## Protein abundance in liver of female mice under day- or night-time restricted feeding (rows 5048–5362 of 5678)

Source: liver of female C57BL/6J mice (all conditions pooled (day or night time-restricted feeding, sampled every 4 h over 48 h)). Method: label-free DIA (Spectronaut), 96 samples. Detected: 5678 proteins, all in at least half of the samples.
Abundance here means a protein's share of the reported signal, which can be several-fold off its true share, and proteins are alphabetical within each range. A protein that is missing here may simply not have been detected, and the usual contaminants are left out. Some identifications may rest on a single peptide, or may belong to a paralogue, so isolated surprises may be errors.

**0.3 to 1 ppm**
  Abcc4
  Adam23
  Adam9
  Add2
  Adgre1
  Adgrg7
  Adra1b
  Aga
  Agap3
  Ak1
  Aldh18a1
  Aldh3b1
  Alg1
  Alkbh7
  Anapc13
  Anxa13
  Ap4m1
  Ap5z1
  Aplp2
  Arfrp1
  Arhgap21
  Arhgef16
  Arhgef26
  Arl15
  Arl5a
  Arl8b
  Arsa
  Asf1a
  Atp6v1g1
  B1ARU1
  Bcap29
  Bet1
  Bod1l
  C1qa
  Cactin
  Cadm3
  Cant1
  Cav1
  Cbx8
  Ccnd1
  Ccnk
  Ccnt1
  Cd93
  Cdc23
  Cdh9
  Cdk7
  Cdkn1b
  Cela2a
  Cenpe
  Cep104
  Ces1b
  Cfhr2
  Chia
  Ckmt2
  Cmc1
  Cnot6l
  COA4
  Col15a1
  Col3a1
  Colec11
  Creb3l3
  Crym
  Ctc1
  Ctcf
  Ctrb1
  Cwc27
  D3Z4D4
  Dcaf13
  Dcaf5
  Dcun1d2
  Ddx3y
  Dennd1a
  Dennd2d
  Desi1
  Dhrsx
  Dnajc28
  Dnajc5
  Dqx1
  Dvl1
  Dynlt3
  Dyrk1a
  Ear2
  Eef1akmt1
  Efemp1
  Eif4enif1
  Elmo2
  Eno2
  Ep400
  Epha2
  Exd2
  Exosc1
  Fam20b
  Fastk
  Fchsd2
  Fer
  Flnc
  Foxo1
  Frmd8
  Fyttd1
  G0YP42 (Anti-human Langerin 2G3 lambda chain)
  Gcfc2
  Gfra1
  Ggps1
  Ggt6
  Gmfg
  Gmpr
  Gna12
  Gng2
  Gpr39
  Gramd2b
  Grtp1
  Gtf2f1
  Gtf2f2
  Gtf2h2
  H2-Aa
  H2-DMb1
  H2-Ea
  Hat1
  HBB1
  Hdac3
  Hira
  Hlcs
  Hmgn2
  Hopx
  Hypk
  Icam2
  Igk
  Igkv12-46
  Igkv4-61
  Igkv5-48
  Inhbc
  Irf5
  Itgam
  Jak2
  Jmjd8
  Jpt1
  Kat2b
  Kdm1b
  Kdm3b
  Kifc3
  Klc1
  Krr1
  Lad1
  Lage3
  Lamb1
  Ldlrap1
  Limd2
  Loxl4
  Lpcat2
  Lrch3
  Lsm14a
  Lsm14b
  Lsm2
  Lsm8
  Lsp1
  Lxn
  Map3k7
  Mapda
  Mapkapk5
  Mb
  Meaf6
  Med15
  Mettl1
  Mettl2
  Mfsd10
  Mfsd4b1
  Mgrn1
  Mlf2
  Mnat1
  Morc3
  Mplkip
  Mpzl2
  Mrm3
  Mtfmt
  Mtmr9
  Mtres1
  Myh7
  Nacc1
  Nacc2
  Nagpa
  Nbn
  Ndufb1
  Nenf
  Nes
  Nfkb2
  Nfkbia
  Ngp
  Nifk
  Nol11
  Nosip
  Nras
  Nsa2
  Nudcd3
  Pacs1
  Pcid2
  Pde6d
  Pdss2
  Pgm2l1
  Phgdh
  Phospho2
  Pigb
  Plekhf2
  Plpp1
  Pofut2
  Polr2h
  Polr2j
  Polr2m
  Ppp1r11
  Ppp1r37
  Ppp1r9b
  Prcc
  Prkag2
  Ptgis
  Ptprb
  Pusl1
  Pyroxd1
  Q0VG49 (Uncharacterized protein C15orf61 homolog)
  Q91WD4 (UPF0415 protein C7orf25 homolog)
  Q91WE4 (UPF0729 protein C18orf32 homolog)
  Q9CYI0 (Protein Njmu-R1)
  R3hdm2
  Rab33b
  Ramac
  Rb1cc1
  Rchy1
  Rdh5
  Rel
  Rfc1
  Rfc3
  Rhbdd2
  Rnaseh2b
  Rnf149
  Rnf170
  Rpp40
  Rrp9
  Rtf1
  Rwdd4
  S100a16
  S100a9
  Scamp2
  Sdad1
  Selenop
  Serpina10
  Sf3b5
  Sgf29
  Slc12a9
  Slc15a4
  Slc25a35
  Slc35a1
  Slc35b1
  Slc44a2
  Smad4
  Smarca1
  Smcr8
  Smndc1
  Smurf2
  Snx21
  Snx33
  Sowahc
  Spag7
  Spin1
  Spty2d1
  St3gal3
  Sting1
  Stk16
  Stk38l
  Sult2a3
  Sumo1
  Tada2b
  Taf7
  Tax1bp3
  Tbl1x
  TCAIM
  Tcn2
  Tmed3
  Tmem143
  Tmem176a
  Tmem176b
  Tmem201
  Tmem62
  Tmem9
  Tnfaip8l1
  Toe1
  Tp53rkb
  Trappc10
  Trim67
  Trio
  Trir
  Trub1
  Ttpal
  Tut1
  Ubl5
  Ugt2b37
  Upp1
  Utp18
  Vps37b
  Wdr6
  Wdr89
  Wfs1
  Wiz
  Xaf1
  Yod1
  Ythdf2
  Zc3h13
  Zcchc2
  Zdhhc6
  Zfp36l1
  Zfp36l2
  Zfpm1
  Znf22
  Znf512
  Znf592
  Znf706
  Znf830
  Zyg11b